SUMO4 Small ubiquitin-related modifier 4, Homo sapiens

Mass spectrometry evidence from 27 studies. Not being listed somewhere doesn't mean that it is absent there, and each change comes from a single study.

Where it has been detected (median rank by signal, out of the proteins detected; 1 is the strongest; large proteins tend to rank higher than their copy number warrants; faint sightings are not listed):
myotubes — #270 of 4800 (1 study)
thyroid gland — #720 of 4000 (1 study)
hTERT RPE-1 cells — #440 of 1300 (1 study)
Hs68 cells — #470 of 1200 (1 study)
ovarian tumor — #1200 of 6400 (1 study)
mammary xenograft tumor (Homo sapiens with Mus musculus) — #2000 of 8100 (1 study)
Kasumi-1 cells — #1600 of 4200 (1 study)
Calu-3 cells (Homo sapiens with Severe acute respiratory syndrome coronavirus 2) — #2800 of 7400 (1 study)
astrocytes (Homo sapiens with Human immunodeficiency virus 1 with Severe acute respiratory syndrome coronavirus 2) — #2700 of 5600 (1 study)
293T cells — #3100 of 7600 (1 study)
Calu-3 cells — #3300 of 7400 (1 study)
293T cells (Homo sapiens with Severe acute respiratory syndrome coronavirus 2) — #3300 of 7600 (1 study)
monocytes — #2400 of 3900 (1 study)
astrocytes (Homo sapiens with Severe acute respiratory syndrome coronavirus 2) — #2900 of 5600 (1 study)
SNU-C5 cells (Homo sapiens with Escherichia coli) — #3800 of 9100 (1 study)
pericytes (Homo sapiens with Severe acute respiratory syndrome coronavirus 2) — #3200 of 6500 (1 study)
astrocytes — #3100 of 5600 (1 study)
pericytes (Homo sapiens with Human immunodeficiency virus 1 with Severe acute respiratory syndrome coronavirus 2) — #3400 of 6500 (1 study)
SNU-C5 cells — #3800 of 8000 (1 study)
MCF7 and T47D cells — #3800 of 7400 (1 study)
JJN-3 cells — #4100 of 8400 (1 study)
MDA-MB-468 cells — #3700 of 6700 (1 study)
kidney tubular epithelial cells — #4400 of 9200 (1 study)
UM-UC-3 cells — #3300 of 5200 (1 study)
U937 cells — #3800 of 6400 (1 study)
NCI-H929 cells — #4400 of 8500 (1 study)
pericytes — #3900 of 6500 (1 study)
OECM-1 cells — #4000 of 6700 (1 study)
U1 cells (Homo sapiens with Human immunodeficiency virus 1) — #4100 of 6400 (1 study)
LM2 cells — #4400 of 7400 (1 study)
breast tumor — #4200 of 6700 (1 study)
Huh7 cells (Homo sapiens with Severe acute respiratory syndrome coronavirus 2) — #4700 of 7600 (1 study)
SH-SY5Y cells — #5300 of 9400 (1 study)
Huh7 cells — #4800 of 7600 (1 study)
SW480 cells — #5200 of 7900 (1 study)
SW620 cells — #5500 of 7900 (1 study)

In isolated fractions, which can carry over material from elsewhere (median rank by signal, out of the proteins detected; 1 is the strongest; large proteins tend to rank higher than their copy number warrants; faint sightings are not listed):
pancreatic stellate cells, culture medium — #580 of 2100 (1 study)

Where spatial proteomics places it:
nucleus — NCI-H2009 cells

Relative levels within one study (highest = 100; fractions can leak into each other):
colorectal cancer cell lines culture medium 100, pancreatic cancer cell lines culture medium 48, lung cancer cell lines culture medium 46, cancer-associated fibroblasts culture medium 43

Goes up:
primary human brain astrocytes cultured from healthy cortical tissue; HIV-1 and SARS-CoV-2 co-infection vs mock: 1.4× (n=3)
human Calu-3 cells; SARS-CoV-2 infection (24 h) vs mock: 1.4× (n=3)

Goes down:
human MDA-MB-231 breast cancer cells; palbociclib (7 days) vs DMSO, in serum-containing medium: 1.5× (n=2)
primary human myotubes differentiated in culture from skeletal muscle myoblasts in serum-free medium; day 10 vs day 1 of differentiation, with IGF1: 1.8× (n=4)
full-thickness skin biopsies from leg wounds of healthy older adults; 2 days after wounding vs 1 day after wounding: 1.9× (n=14)
full-thickness skin biopsies from leg wounds of healthy older adults; 7 days after wounding vs 1 day after wounding: 1.6× (n=14)

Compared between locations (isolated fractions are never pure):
Homo sapiens culture medium; CAF secretome vs colorectal cancer cell secretome: 2× lower (n=9)